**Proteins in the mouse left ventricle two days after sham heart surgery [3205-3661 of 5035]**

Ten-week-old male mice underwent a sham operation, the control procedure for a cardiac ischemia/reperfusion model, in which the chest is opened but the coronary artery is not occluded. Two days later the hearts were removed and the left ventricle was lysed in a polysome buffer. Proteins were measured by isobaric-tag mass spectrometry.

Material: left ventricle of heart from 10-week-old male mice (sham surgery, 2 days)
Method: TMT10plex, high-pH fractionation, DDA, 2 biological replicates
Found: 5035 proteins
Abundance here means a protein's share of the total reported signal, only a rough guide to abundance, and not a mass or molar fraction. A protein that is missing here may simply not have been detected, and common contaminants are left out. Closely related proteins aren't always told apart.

Colgalt1 (Procollagen galactosyltransferase 1): 40 ppm; ENSMUSP00000023589.8 (kininogen 1): 40 ppm; Prps1 (Ribose-phosphate pyrophosphokinase 1): 40 ppm; Aip (AH receptor-interacting protein): 40 ppm; Fut8 (Alpha-(1,6)-fucosyltransferase): 40 ppm; Dcun1d1 (DCN1-like protein 1): 40 ppm; Arg1 (Arginase-1): 40 ppm; Pdzd8 (PDZ domain-containing protein 8): 40 ppm; Zmat2 (Zinc finger matrin-type protein 2): 40 ppm; Psmb10 (Proteasome subunit beta type-10): 40 ppm; Ptbp2 (Polypyrimidine tract-binding protein 2): 40 ppm.
Psmg2 (Proteasome assembly chaperone 2): 40 ppm; ENSMUSP00000070596.5 (prefoldin 4): 40 ppm; Gramd4 (GRAM domain-containing protein 4): 40 ppm; Rbm12 (RNA-binding protein 12): 40 ppm; Fbl (rRNA 2'-O-methyltransferase fibrillarin): 40 ppm; Dynll1 (Dynein light chain 1, cytoplasmic): 40 ppm; Map3k4 (Mitogen-activated protein kinase kinase kinase 4): 40 ppm; Hmgcs2 (Hydroxymethylglutaryl-CoA synthase, mitochondrial): 40 ppm; Arf6 (ADP-ribosylation factor 6): 40 ppm; Capzb (F-actin-capping protein subunit beta): 40 ppm; Kdelr1 (ER lumen protein-retaining receptor 1): 40 ppm.
ENSMUSP00000148115.1 (nucleoporin 98): 40 ppm; Ash2l (Set1/Ash2 histone methyltransferase complex subunit ASH2): 40 ppm; Gtpbp10 (GTP-binding protein 10): 40 ppm; Crkl (Crk-like protein): 40 ppm; Dnajc1 (DnaJ homolog subfamily C member 1): 40 ppm; Dnmt1 (DNA (cytosine-5)-methyltransferase 1): 40 ppm; ENSMUSP00000030751.4 (pleckstrin homology domain containing, fami): 40 ppm; Dnajc2 (DnaJ homolog subfamily C member 2): 40 ppm; Mpv17 (Mitochondrial inner membrane protein Mpv17): 40 ppm; Ankfy1 (Rabankyrin-5): 40 ppm; Sdf4 (45 kDa calcium-binding protein): 40 ppm.
Hspb8 (Heat shock protein beta-8): 40 ppm; Arhgap18 (Rho GTPase-activating protein 18): 40 ppm; Sf3a3 (Splicing factor 3A subunit 3): 40 ppm; Crnkl1 (Crooked neck-like protein 1): 40 ppm; Dnm3 (Dynamin-3): 40 ppm; Ttc27 (Tetratricopeptide repeat protein 27): 40 ppm; Rps6kb2 (Ribosomal protein S6 kinase beta-2): 39 ppm; Rp2 (Protein XRP2): 39 ppm; Ctbp2 (C-terminal-binding protein 2): 39 ppm; Eif2ak2 (Interferon-induced, double-stranded RNA-activated protein kinase): 39 ppm; Lyrm1 (LYR motif-containing protein 1): 39 ppm.
Cd163 (Scavenger receptor cysteine-rich type 1 protein M130): 39 ppm; Pdcd10 (Programmed cell death protein 10): 39 ppm; ENSMUSP00000136163.1 (ankyrin repeat and zinc finger domain containin): 39 ppm; Abhd6 (Monoacylglycerol lipase ABHD6): 39 ppm; Tmem33 (Transmembrane protein 33): 39 ppm; Bmpr2 (Bone morphogenetic protein receptor type-2): 39 ppm; ENSMUSP00000077423.6 (RAS protein activator like 2): 39 ppm; Eng (Endoglin): 39 ppm; ENSMUSP00000148138.1 (mitochondrial ribosomal protein L23): 39 ppm; Pafah1b2 (Platelet-activating factor acetylhydrolase IB subunit alpha2): 39 ppm; ENSMUSP00000049548.3 (microfibrillar-associated protein 1B): 39 ppm.
Grb14 (Growth factor receptor-bound protein 14): 39 ppm; Snupn (Snurportin-1): 39 ppm; Cd81 (CD81 antigen): 39 ppm; Hat1 (Histone acetyltransferase type B catalytic subunit): 39 ppm; ENSMUSP00000133037.1 (immunoglobulin heavy variable 1-76): 39 ppm; Rab9a (Ras-related protein Rab-9A): 39 ppm; Eogt (EGF domain-specific O-linked N-acetylglucosamine transferase): 39 ppm; ENSMUSP00000022264.6 (protein tyrosine phosphatase, receptor type, G): 39 ppm; Sh3bgrl3 (SH3 domain-binding glutamic acid-rich-like protein 3): 39 ppm; Chmp3 (Charged multivesicular body protein 3): 39 ppm; Spg11 (Spatacsin): 39 ppm.
ENSMUSP00000111006.2 (kininogen 2): 39 ppm; Btf3l4 (Transcription factor BTF3 homolog 4): 39 ppm; Dnajb12 (DnaJ homolog subfamily B member 12): 39 ppm; Dkc1 (H/ACA ribonucleoprotein complex subunit DKC1): 39 ppm; Myct1 (Myc target protein 1): 39 ppm; ENSMUSP00000046199.7 (stabilin 1): 39 ppm; Dipk2a (Divergent protein kinase domain 2A): 39 ppm; Dtymk (Thymidylate kinase): 39 ppm; Psmd9 (26S proteasome non-ATPase regulatory subunit 9): 38 ppm; Cog1 (Conserved oligomeric Golgi complex subunit 1): 38 ppm; Kdsr (3-ketodihydrosphingosine reductase): 38 ppm.
Poglut1 (Protein O-glucosyltransferase 1): 38 ppm; Dapk3 (Death-associated protein kinase 3): 38 ppm; Glyr1 (Cytokine-like nuclear factor N-PAC): 38 ppm; Ncbp2 (Nuclear cap-binding protein subunit 2): 38 ppm; Npr3 (Atrial natriuretic peptide receptor 3): 38 ppm; Rab5if (GEL complex subunit OPTI): 38 ppm; Mtmr1 (Phosphatidylinositol-3-phosphate phosphatase MTMR1): 38 ppm; Akt1 (RAC-alpha serine/threonine-protein kinase): 38 ppm; Sntb1 (Beta-1-syntrophin): 38 ppm; Dhx36 (ATP-dependent DNA/RNA helicase DHX36): 38 ppm; Lipt2 (Octanoyl-[acyl-carrier-protein]:protein N-octanoyltransferase LIPT2, mitochondrial): 38 ppm.
Srf (Serum response factor): 38 ppm; Trappc9 (Trafficking protein particle complex subunit 9): 38 ppm; Ppm1l (Protein phosphatase 1L): 38 ppm; Tmem41b (Transmembrane protein 41B): 38 ppm; Stk11 (Serine/threonine-protein kinase STK11): 38 ppm; Rps21 (Small ribosomal subunit protein eS21): 38 ppm; ENSMUSP00000069159.5 (COMM domain containing 5): 38 ppm; H1-3 (Histone H1.3): 38 ppm; Cdipt (CDP-diacylglycerol--inositol 3-phosphatidyltransferase): 38 ppm; Ca3 (Carbonic anhydrase 3): 38 ppm; ENSMUSP00000143811.1 (RIKEN cDNA 0610012G03 gene): 38 ppm.
Mta1 (Metastasis-associated protein MTA1): 38 ppm; Mmab (Corrinoid adenosyltransferase MMAB): 38 ppm; Dpf2 (Zinc finger protein ubi-d4): 38 ppm; Xrn2 (5'-3' exoribonuclease 2): 38 ppm; Smad4 (Mothers against decapentaplegic homolog 4): 38 ppm; ENSMUSP00000002964.7 (adhesion G protein-coupled receptor E5): 38 ppm; ENSMUSP00000032383.7 (sarcospan): 38 ppm; ENSMUSP00000082352.6 (retinol dehydrogenase 11): 38 ppm; Prpf6 (Pre-mRNA-processing factor 6): 38 ppm; Nudcd2 (NudC domain-containing protein 2): 38 ppm; Ube2l3 (Ubiquitin-conjugating enzyme E2 L3): 38 ppm.
Cdc42bpa (Serine/threonine-protein kinase MRCK alpha): 38 ppm; Tmem160 (Transmembrane protein 160): 38 ppm; Hmox1 (Heme oxygenase 1): 38 ppm; Srsf6 (Serine/arginine-rich splicing factor 6): 38 ppm; Cygb (Cytoglobin): 38 ppm; Ybx1 (Y-box-binding protein 1): 38 ppm; ENSMUSP00000034586.2 (apolipoprotein C-III): 37 ppm; Vps51 (Vacuolar protein sorting-associated protein 51 homolog): 37 ppm; Reps1 (RalBP1-associated Eps domain-containing protein 1): 37 ppm; Sephs2 (Selenide, water dikinase 2): 37 ppm; Calu (Calumenin): 37 ppm.
Trappc6b (Trafficking protein particle complex subunit 6B): 37 ppm; Aup1 (Lipid droplet-regulating VLDL assembly factor AUP1): 37 ppm; Apoc1 (Apolipoprotein C-I): 37 ppm; Abi1 (Abl interactor 1): 37 ppm; ENSMUSP00000141190.1 (NADH dehydrogenase (ubiquinone) Fe-S protein 1): 37 ppm; Ctps2 (CTP synthase 2): 37 ppm; Ahsa2 (Activator of 90 kDa heat shock protein ATPase homolog 2): 37 ppm; Cd2ap (CD2-associated protein): 37 ppm; ENSMUSP00000103696.1 (breast carcinoma amplified sequence 3): 37 ppm; Eif4e3 (Eukaryotic translation initiation factor 4E type 3): 37 ppm; Mlkl (Mixed lineage kinase domain-like protein): 37 ppm.
Tcf25 (Ribosome quality control complex subunit TCF25): 37 ppm; Commd4 (COMM domain-containing protein 4): 37 ppm; ENSMUSP00000038551.8 (DEAD (Asp-Glu-Ala-Asp) box polypeptide 19b): 37 ppm; Timm17b (Mitochondrial import inner membrane translocase subunit Tim17-B): 37 ppm; Gga2 (ADP-ribosylation factor-binding protein GGA2): 37 ppm; Mapkapk3 (MAP kinase-activated protein kinase 3): 37 ppm; App (Amyloid-beta precursor protein): 37 ppm; Vps37c (Vacuolar protein sorting-associated protein 37C): 37 ppm; Lmod2 (Leiomodin-2): 37 ppm; Glt8d1 (Glycosyltransferase 8 domain-containing protein 1): 37 ppm; ENSMUSP00000110241.1 (Rho GTPase activating protein 21): 37 ppm.
Pts (6-pyruvoyl tetrahydrobiopterin synthase): 37 ppm; Grk2 (Beta-adrenergic receptor kinase 1): 37 ppm; Tap2 (Antigen peptide transporter 2): 36 ppm; Lamtor3 (Ragulator complex protein LAMTOR3): 36 ppm; Ap3m1 (AP-3 complex subunit mu-1): 36 ppm; Fam136a (Protein FAM136A): 36 ppm; Yes1 (Tyrosine-protein kinase Yes): 36 ppm; Vps41 (Vacuolar protein sorting-associated protein 41 homolog): 36 ppm; ENSMUSP00000000299.7 (integrin beta 2): 36 ppm; Llgl1 (Lethal(2) giant larvae protein homolog 1): 36 ppm; Sil1 (Nucleotide exchange factor SIL1): 36 ppm.
Alg5 (Dolichyl-phosphate beta-glucosyltransferase): 36 ppm; Adi1 (Acireductone dioxygenase): 36 ppm; Drap1 (Dr1-associated corepressor): 36 ppm; Homer2 (Homer protein homolog 2): 36 ppm; Alkbh7 (Alpha-ketoglutarate-dependent dioxygenase alkB homolog 7, mitochondrial): 36 ppm; Plxnd1 (Plexin-D1): 36 ppm; ENSMUSP00000133806.1 (disco interacting protein 2 homolog C): 36 ppm; Seh1l (Nucleoporin SEH1): 36 ppm; Acsl3 (Fatty acid CoA ligase Acsl3): 36 ppm; Mblac2 (Acyl-coenzyme A thioesterase MBLAC2): 36 ppm; Camlg (Guided entry of tail-anchored proteins factor CAMLG): 36 ppm.
Cd9 (CD9 antigen): 36 ppm; Stag2 (Cohesin subunit SA-2): 36 ppm; Wdr5 (WD repeat-containing protein 5): 36 ppm; Rhoc (Rho-related GTP-binding protein RhoC): 36 ppm; Myef2 (Myelin expression factor 2): 36 ppm; ENSMUSP00000097065.3 (sorbin and SH3 domain containing 1): 36 ppm; Sdhaf3 (Succinate dehydrogenase assembly factor 3, mitochondrial): 36 ppm; Gtf2a2 (Transcription initiation factor IIA subunit 2): 36 ppm; ENSMUSP00000119699.1 (integrin beta 1 (fibronectin receptor beta)): 36 ppm; Nudcd3 (NudC domain-containing protein 3): 36 ppm; Tsnax (Translin-associated protein X): 36 ppm.
Map1a (Microtubule-associated protein 1A): 36 ppm; Rbx1 (E3 ubiquitin-protein ligase RBX1): 36 ppm; Rbm3 (RNA-binding protein 3): 36 ppm; ENSMUSP00000071827.5 (myosin IXb): 36 ppm; Sh2d4a (SH2 domain-containing protein 4A): 36 ppm; Ptcd1 (Pentatricopeptide repeat-containing protein 1, mitochondrial): 36 ppm; Ppp3cb (Serine/threonine-protein phosphatase 2B catalytic subunit beta isoform): 36 ppm; ENSMUSP00000130116.1 (sorting nexin 14): 36 ppm; Tap1 (Antigen peptide transporter 1): 36 ppm; Rcc1 (Regulator of chromosome condensation): 35 ppm; Ppp3r1 (Calcineurin subunit B type 1): 35 ppm.
Abtb2 (Ankyrin repeat and BTB/POZ domain-containing protein 2): 35 ppm; Rpusd4 (Pseudouridylate synthase RPUSD4, mitochondrial): 35 ppm; ENSMUSP00000033933.5 (store-operated calcium entry-associated regulator): 35 ppm; Erh (Enhancer of rudimentary homolog): 35 ppm; Scn7a (Sodium channel protein type 7 subunit alpha): 35 ppm; Pnpla2 (Patatin-like phospholipase domain-containing protein 2): 35 ppm; Fn3krp (Ketosamine-3-kinase): 35 ppm; Stam2 (Signal transducing adapter molecule 2): 35 ppm; Tbc1d5 (TBC1 domain family member 5): 35 ppm; ENSMUSP00000111535.2 (membrane protein, palmitoylated 7 (MAGUK p55 subfa): 35 ppm; Ifi35 (Interferon-induced 35 kDa protein homolog): 35 ppm.
Rbp4 (Retinol-binding protein 4): 35 ppm; Prmt3 (Protein arginine N-methyltransferase 3): 35 ppm; Ccs (Copper chaperone for superoxide dismutase): 35 ppm; ENSMUSP00000106653.4 (enabled homolog (Drosophila)): 35 ppm; Tmf1 (TATA element modulatory factor): 35 ppm; Cbfb (Core-binding factor subunit beta): 35 ppm; ENSMUSP00000122404.1 (AHNAK nucleoprotein 2): 35 ppm; Timm8b (Mitochondrial import inner membrane translocase subunit Tim8 B): 35 ppm; Mcoln1 (Mucolipin-1): 35 ppm; Ube2d3 (Ubiquitin-conjugating enzyme E2 D3): 35 ppm; Nbea (Neurobeachin): 35 ppm.
H2az1 (Histone H2A.Z): 35 ppm; Spns1 (Protein spinster homolog 1): 35 ppm; ENSMUSP00000072848.4 (protein phosphatase 4, regulatory subunit 1): 35 ppm; Dnajb6 (DnaJ homolog subfamily B member 6): 35 ppm; Fam114a1 (Protein Noxp20): 35 ppm; H1-5 (Histone H1.5): 35 ppm; Dusp28 (Dual specificity phosphatase 28): 35 ppm; Dyrk1a (Dual specificity tyrosine-phosphorylation-regulated kinase 1A): 34 ppm; Gtf3c1 (General transcription factor 3C polypeptide 1): 34 ppm; Acta1 (Actin, alpha skeletal muscle): 34 ppm; Rgl2 (Ral guanine nucleotide dissociation stimulator-like 2): 34 ppm.
Arhgap17 (Rho GTPase-activating protein 17): 34 ppm; Senp8 (Sentrin-specific protease 8): 34 ppm; ENSMUSP00000042574.7 (PTPRF interacting protein, binding protein): 34 ppm; ENSMUSP00000026302.6 (melanoma antigen, family D, 2): 34 ppm; Dgke (Diacylglycerol kinase epsilon): 34 ppm; Smndc1 (Survival of motor neuron-related-splicing factor 30): 34 ppm; Pde4a (3',5'-cyclic-AMP phosphodiesterase 4A): 34 ppm; Pitpnm2 (Membrane-associated phosphatidylinositol transfer protein 2): 34 ppm; Sec23b (Protein transport protein Sec23B): 34 ppm; ENSMUSP00000059503.6 (mitochondrial tumor suppressor 1): 34 ppm; Micu3 (Calcium uptake protein 3, mitochondrial): 34 ppm.
Isyna1 (Inositol-3-phosphate synthase 1): 34 ppm; Cog4 (Conserved oligomeric Golgi complex subunit 4): 34 ppm; Kifbp (KIF-binding protein): 34 ppm; Otud6b (Deubiquitinase OTUD6B): 34 ppm; Nfia (Nuclear factor 1 A-type): 34 ppm; Ube2g1 (Ubiquitin-conjugating enzyme E2 G1): 34 ppm; ENSMUSP00000129023.1 (septin 10): 34 ppm; ENSMUSP00000045394.6 (aldo-keto reductase family 1, member C14): 34 ppm; Esam (Endothelial cell-selective adhesion molecule): 34 ppm; Fuca1 (Tissue alpha-L-fucosidase): 34 ppm; Otulin (Ubiquitin thioesterase otulin): 34 ppm.
Acot1 (Acyl-coenzyme A thioesterase 1): 34 ppm; Thy1 (Thy-1 membrane glycoprotein): 34 ppm; Npc1 (NPC intracellular cholesterol transporter 1): 34 ppm; ENSMUSP00000019911.7 (histone deacetylase 2): 34 ppm; Sart1 (U4/U6.U5 tri-snRNP-associated protein 1): 34 ppm; S100a10 (Protein S100-A10): 34 ppm; Taok3 (Serine/threonine-protein kinase TAO3): 34 ppm; ENSMUSP00000002881.3 (nudix (nucleoside diphosphate linked moiety): 34 ppm; ENSMUSP00000123195.1 (sorbin and SH3 domain containing 2): 34 ppm; Ccn2 (CCN family member 2): 34 ppm; Nol3 (Nucleolar protein 3): 34 ppm.
Sdhaf1 (Succinate dehydrogenase assembly factor 1, mitochondrial): 34 ppm; Csad (Cysteine sulfinic acid decarboxylase): 33 ppm; Rbl2 (Retinoblastoma-like protein 2): 33 ppm; Sgta (Small glutamine-rich tetratricopeptide repeat-containing protein alpha): 33 ppm; Ppp1r37 (Protein phosphatase 1 regulatory subunit 37): 33 ppm; Prpsap2 (Phosphoribosyl pyrophosphate synthase-associated protein 2): 33 ppm; Tesc (Calcineurin B homologous protein 3): 33 ppm; ENSMUSP00000029445.6 (neuroblastoma ras oncogene): 33 ppm; Slc38a10 (Solute carrier family 38 member 10): 33 ppm; Slc25a10 (Mitochondrial dicarboxylate carrier): 33 ppm; Naa10 (N-alpha-acetyltransferase 10): 33 ppm.
Irak4 (Interleukin-1 receptor-associated kinase 4): 33 ppm; Cpd (Carboxypeptidase D): 33 ppm; Gucy1a1 (Guanylate cyclase soluble subunit alpha-1): 33 ppm; Ampd2 (AMP deaminase 2): 33 ppm; ENSMUSP00000040495.6 (pleckstrin homology domain containing, family): 33 ppm; ENSMUSP00000099928.3 (reticuloendotheliosis oncogene): 33 ppm; Osbpl2 (Oxysterol-binding protein-related protein 2): 33 ppm; Rmc1 (Regulator of MON1-CCZ1 complex): 33 ppm; Irgm2 (Immunity-related GTPase family M protein 2): 33 ppm; Add2 (Beta-adducin): 33 ppm; Acsl5 (Long-chain-fatty-acid--CoA ligase 5): 33 ppm.
Sptlc1 (Serine palmitoyltransferase 1): 33 ppm; RtcA (RNA 3'-terminal phosphate cyclase): 33 ppm; Zdhhc5 (Palmitoyltransferase ZDHHC5): 33 ppm; Atp2a3 (Sarcoplasmic/endoplasmic reticulum calcium ATPase 3): 33 ppm; Rcn1 (Reticulocalbin-1): 33 ppm; Cnrip1 (CB1 cannabinoid receptor-interacting protein 1): 33 ppm; Retreg1 (Reticulophagy regulator 1): 33 ppm; Slc4a4 (Electrogenic sodium bicarbonate cotransporter 1): 33 ppm; Smad2 (Mothers against decapentaplegic homolog 2): 33 ppm; ENSMUSP00000110179.2 (solute carrier family 4 (anion exchanger), me): 33 ppm; Coa5 (Cytochrome c oxidase assembly factor 5): 33 ppm.
Trmt5 (tRNA (guanine(37)-N(1))-methyltransferase): 33 ppm; ENSMUSP00000043411.8 (S phase cyclin A-associated protein in the ER): 33 ppm; Fubp1 (Far upstream element-binding protein 1): 33 ppm; Trim32 (E3 ubiquitin-protein ligase TRIM32): 33 ppm; Rpl37a (Large ribosomal subunit protein eL43): 33 ppm; Hdgfl3 (Hepatoma-derived growth factor-related protein 3): 33 ppm; Cebpzos (Protein CEBPZOS): 33 ppm; ENSMUSP00000004715.1 (motile sperm domain containing 2): 33 ppm; Trabd (TraB domain-containing protein): 33 ppm; Pgap1 (GPI inositol-deacylase): 32 ppm; Ctsf (Cathepsin F): 32 ppm.
Nfic (Nuclear factor 1 C-type): 32 ppm; Nudt21 (Cleavage and polyadenylation specificity factor subunit 5): 32 ppm; Lypla2 (Acyl-protein thioesterase 2): 32 ppm; Wwp1 (NEDD4-like E3 ubiquitin-protein ligase WWP1): 32 ppm; ENSMUSP00000022518.5 (eukaryotic translation elongation factor 1): 32 ppm; Card19 (Caspase recruitment domain-containing protein 19): 32 ppm; Fmod (Fibromodulin): 32 ppm; Erlec1 (Endoplasmic reticulum lectin 1): 32 ppm; Syngr1 (Synaptogyrin-1): 32 ppm; Dennd10 (DENN domain-containing protein 10): 32 ppm; Clcn7 (H(+)/Cl(-) exchange transporter 7): 32 ppm.
Ero1a (ERO1-like protein alpha): 32 ppm; Ripor1 (Rho family-interacting cell polarization regulator 1): 32 ppm; Cdc34 (Ubiquitin-conjugating enzyme E2 R1): 32 ppm; Tmcc3 (Transmembrane and coiled-coil domain protein 3): 32 ppm; F10 (Coagulation factor X): 32 ppm; Mpp2 (MAGUK p55 subfamily member 2): 32 ppm; Unc45a (Protein unc-45 homolog A): 32 ppm; Pih1d1 (PIH1 domain-containing protein 1): 32 ppm; Rcan1 (Calcipressin-1): 32 ppm; Tubg2 (Tubulin gamma-2 chain): 32 ppm; ENSMUSP00000099890.3 (interferon-induced protein with tetratricopepti): 32 ppm.
Myot (Myotilin): 32 ppm; Gba2 (Non-lysosomal glucosylceramidase): 32 ppm; Sec14l2 (SEC14-like protein 2): 32 ppm; ENSMUSP00000003450.8 (DEAD (Asp-Glu-Ala-Asp) box polypeptide 23): 32 ppm; Spast (Spastin): 32 ppm; Polr2h (DNA-directed RNA polymerases I, II, and III subunit RPABC3): 32 ppm; Prpf3 (U4/U6 small nuclear ribonucleoprotein Prp3): 32 ppm; Pip4p2 (Type 2 phosphatidylinositol 4,5-bisphosphate 4-phosphatase): 32 ppm; Rbpms2 (RNA-binding protein with multiple splicing 2): 32 ppm; Pcolce (Procollagen C-endopeptidase enhancer 1): 32 ppm; Ddah1 (N(G),N(G)-dimethylarginine dimethylaminohydrolase 1): 32 ppm.
ENSMUSP00000031472.5 (peroxisomal membrane protein 2): 32 ppm; Casp3 (Caspase-3): 32 ppm; Fbxo30 (F-box only protein 30): 32 ppm; Rnmt (mRNA cap guanine-N(7) methyltransferase): 32 ppm; ENSMUSP00000003908.4 (microtubule associated serine/threonine kina): 32 ppm; Vps35l (VPS35 endosomal protein-sorting factor-like): 32 ppm; Rbck1 (RanBP-type and C3HC4-type zinc finger-containing protein 1): 32 ppm; Rbm26 (RNA-binding protein 26): 31 ppm; ENSMUSP00000021428.7 (SNW domain containing 1): 31 ppm; Tsr1 (Pre-rRNA-processing protein TSR1 homolog): 31 ppm; Nck2 (Cytoplasmic protein NCK2): 31 ppm.
Mycbp2 (E3 ubiquitin-protein ligase MYCBP2): 31 ppm; Fads3 (Fatty acid desaturase 3): 31 ppm; Smg9 (Nonsense-mediated mRNA decay factor SMG9): 31 ppm; ENSMUSP00000024260.6 (poly(rC) binding protein 4): 31 ppm; Sh3gl1 (Endophilin-A2): 31 ppm; Mrps24 (Small ribosomal subunit protein uS3m): 31 ppm; Numb (Protein numb homolog): 31 ppm; Dohh (Deoxyhypusine hydroxylase): 31 ppm; Cryzl1 (Quinone oxidoreductase-like protein 1): 31 ppm; Rpl22l1 (Ribosomal protein eL22-like 1): 31 ppm; Kctd10 (BTB/POZ domain-containing adapter for CUL3-mediated RhoA degradation protein 3): 31 ppm.
ENSMUSP00000039900.8 (Rho guanine nucleotide exchange factor (GEF)): 31 ppm; Fbln5 (Fibulin-5): 31 ppm; Nudt18 (8-oxo-dGDP phosphatase NUDT18): 31 ppm; Dtd1 (D-aminoacyl-tRNA deacylase 1): 31 ppm; Mrpl50 (Large ribosomal subunit protein mL50): 31 ppm; ENSMUSP00000025989.8 (transmembrane 9 superfamily member 3): 31 ppm; Stx8 (Syntaxin-8): 31 ppm; Ago3 (Protein argonaute-3): 31 ppm; ENSMUSP00000110546.1 (ATP synthase, H+ transporting, mitochondrial F): 31 ppm; Pabpn1 (Polyadenylate-binding protein 2): 31 ppm; Rprd1b (Regulation of nuclear pre-mRNA domain-containing protein 1B): 31 ppm.
Ptprc (Receptor-type tyrosine-protein phosphatase C): 31 ppm; Wdr41 (WD repeat-containing protein 41): 31 ppm; Dcxr (L-xylulose reductase): 31 ppm; Pon1 (Serum paraoxonase/arylesterase 1): 31 ppm; Rps28 (Small ribosomal subunit protein eS28): 31 ppm; Lancl2 (LanC-like protein 2): 31 ppm; Exosc9 (Exosome complex component RRP45): 31 ppm; ENSMUSP00000031053.9 (ketohexokinase): 31 ppm; Erlin1 (Erlin-1): 31 ppm; Gna12 (Guanine nucleotide-binding protein subunit alpha-12): 31 ppm; Camk2a (Calcium/calmodulin-dependent protein kinase type II subunit alpha): 31 ppm.
Nudt15 (Nucleotide triphosphate diphosphatase NUDT15): 31 ppm; Fitm2 (Acyl-coenzyme A diphosphatase FITM2): 31 ppm; ENSMUSP00000117578.1 (phospholipase C, beta 4): 31 ppm; Wdr47 (WD repeat-containing protein 47): 31 ppm; Chmp1b2 (Charged multivesicular body protein 1B2): 31 ppm; Golph3l (Golgi phosphoprotein 3-like): 31 ppm; Nubp2 (Cytosolic Fe-S cluster assembly factor NUBP2): 30 ppm; Map3k3 (Mitogen-activated protein kinase kinase kinase 3): 30 ppm; ENSMUSP00000051389.7 (A kinase (PRKA) anchor protein 8-like): 30 ppm; Trappc1 (Trafficking protein particle complex subunit 1): 30 ppm; Pals1 (Protein PALS1): 30 ppm.
ENSMUSP00000137567.1 (nebulette): 30 ppm; Birc2 (Baculoviral IAP repeat-containing protein 2): 30 ppm; Q91WD4 (UPF0415 protein C7orf25 homolog): 30 ppm; Fuca2 (Plasma alpha-L-fucosidase): 30 ppm; Iah1 (Isoamyl acetate-hydrolyzing esterase 1 homolog): 30 ppm; Gpsm1 (G-protein-signaling modulator 1): 30 ppm; Ltbp4 (Latent-transforming growth factor beta-binding protein 4): 30 ppm; Gpkow (G-patch domain and KOW motifs-containing protein): 30 ppm; Cert1 (Ceramide transfer protein): 30 ppm; Sorbs3 (Vinexin): 30 ppm; ENSMUSP00000048765.2 (mannose-binding lectin (protein A) 1): 30 ppm.
Plcd3 (1-phosphatidylinositol 4,5-bisphosphate phosphodiesterase delta-3): 30 ppm; Thg1l (Probable tRNA(His) guanylyltransferase): 30 ppm; ENSMUSP00000049327.8 (WNK lysine deficient protein kinase 2): 30 ppm; Rgl3 (Ral guanine nucleotide dissociation stimulator-like 3): 30 ppm; Ergic1 (Endoplasmic reticulum-Golgi intermediate compartment protein 1): 30 ppm; Prnp (Major prion protein): 30 ppm; Itga2b (Integrin alpha-IIb): 30 ppm; Zfyve16 (Zinc finger FYVE domain-containing protein 16): 30 ppm; Odr4 (Protein odr-4 homolog): 30 ppm; Abhd18 (Protein ABHD18): 30 ppm; Itch (E3 ubiquitin-protein ligase Itchy): 30 ppm.
Nenf (Neudesin): 30 ppm; Tmem141 (Transmembrane protein 141): 30 ppm; ENSMUSP00000114350.1 (lectin, galactose binding, soluble 3): 30 ppm; Parg (Poly(ADP-ribose) glycohydrolase): 30 ppm; Osbpl3 (Oxysterol-binding protein-related protein 3): 30 ppm; Smu1 (WD40 repeat-containing protein SMU1): 30 ppm; Elmo2 (Engulfment and cell motility protein 2): 30 ppm; Pigk (GPI-anchor transamidase): 30 ppm; Pml (Protein PML): 30 ppm; ENSMUSP00000120925.1 (zinc finger and BTB domain containing 8 oppo): 30 ppm; Xab2 (Pre-mRNA-splicing factor SYF1): 30 ppm.
ENSMUSP00000121592.1 (phosphodiesterase 4D, cAMP specific): 30 ppm; Ppp2r2d (Serine/threonine-protein phosphatase 2A 55 kDa regulatory subunit B delta isoform): 30 ppm; ENSMUSP00000047683.7 (lysine (K)-specific demethylase 2A): 30 ppm; Gdpgp1 (GDP-D-glucose phosphorylase 1): 30 ppm; Nrbp1 (Nuclear receptor-binding protein): 30 ppm; ENSMUSP00000101979.1 (sulfotransferase family 1A, phenol-preferri): 30 ppm; Gatd1 (Glutamine amidotransferase-like class 1 domain-containing protein 1): 30 ppm; Synpo2l (Synaptopodin 2-like protein): 30 ppm; Engase (Cytosolic endo-beta-N-acetylglucosaminidase): 30 ppm; ENSMUSP00000100118.1 (immunoglobulin kappa variable 1-117): 30 ppm; Kti12 (Protein KTI12 homolog): 30 ppm.
Upp1 (Uridine phosphorylase 1): 29 ppm; Plcb1 (1-phosphatidylinositol 4,5-bisphosphate phosphodiesterase beta-1): 29 ppm; Sptlc2 (Serine palmitoyltransferase 2): 29 ppm; Lsmem1 (Leucine-rich single-pass membrane protein 1): 29 ppm; Ankrd40 (Ankyrin repeat domain-containing protein 40): 29 ppm; Cyfip2 (Cytoplasmic FMR1-interacting protein 2): 29 ppm; Cbx1 (Chromobox protein homolog 1): 29 ppm; Capza2 (F-actin-capping protein subunit alpha-2): 29 ppm; Txndc9 (Thioredoxin domain-containing protein 9): 29 ppm; Neu1 (Sialidase-1): 29 ppm; Lsm6 (U6 snRNA-associated Sm-like protein LSm6): 29 ppm.
Khnyn (Protein KHNYN): 29 ppm; Dnajc5 (DnaJ homolog subfamily C member 5): 29 ppm; RO60 (RNA-binding protein Ro60): 29 ppm; ENSMUSP00000100196.1 (immunoglobulin kappa variable 6-13): 29 ppm; Gsdmd (Gasdermin-D): 29 ppm; Emc4 (ER membrane protein complex subunit 4): 29 ppm; Ldaf1 (Lipid droplet assembly factor 1): 29 ppm; ENSMUSP00000039586.4 (serine (or cysteine) peptidase inhibitor,): 29 ppm; ENSMUSP00000112573.1 (phosphatidylserine decarboxylase): 29 ppm; ENSMUSP00000123803.1 (RIKEN cDNA 2010300C02 gene): 29 ppm; Atl3 (Atlastin-3): 29 ppm.
Cstf1 (Cleavage stimulation factor subunit 1): 29 ppm; ENSMUSP00000057938.7 (centromere protein E): 29 ppm; Nsun4 (5-cytosine rRNA methyltransferase NSUN4): 29 ppm; Exoc3 (Exocyst complex component 3): 29 ppm; Ilvbl (2-hydroxyacyl-CoA lyase 2): 29 ppm; ENSMUSP00000089781.5 (methionine sulfoxide reductase B3): 29 ppm.